Anti-HA pull-downs of degradable GABPA from mouse embryonic stem cells, with and without dTAG-induced degradation

GABPA is an ETS-family transcription factor needed for naïve pluripotency. It classically binds DNA as a complex with GABPB subunits, but the study finds that its essential role in embryonic stem cells is independent of GABPB and links it instead to the Integrator endonuclease module and to RNA polymerase II elongation. Mouse embryonic stem cells carrying a degradable HA-tagged GABPA were treated with either DMSO or a dTAG degrader, which removes the tagged protein, and anti-HA immunoprecipitates were compared. Proteins lost from the pull-down together with the bait are candidate GABPA-associated partners.

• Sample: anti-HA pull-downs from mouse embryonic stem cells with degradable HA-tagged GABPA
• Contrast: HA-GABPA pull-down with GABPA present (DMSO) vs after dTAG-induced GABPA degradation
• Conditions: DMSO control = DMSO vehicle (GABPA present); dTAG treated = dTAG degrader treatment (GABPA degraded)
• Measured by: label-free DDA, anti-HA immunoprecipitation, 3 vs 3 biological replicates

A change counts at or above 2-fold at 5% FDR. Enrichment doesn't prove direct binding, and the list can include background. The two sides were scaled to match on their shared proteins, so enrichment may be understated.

Of 1064 proteins compared, 2 were enriched.

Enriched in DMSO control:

| Gene | Accession | Factor | q |
| --- | --- | --- | --- |
| Gabpb2 | P81069 | 480-fold | 2e-07 |
| Gabpa | Q00422 | 120-fold | 1e-05 |

GABPA itself and the GA-binding protein beta-2 subunit, a known dimerization partner, are both much higher when GABPA is present, which confirms that degradation worked and that the partner co-purifies with it.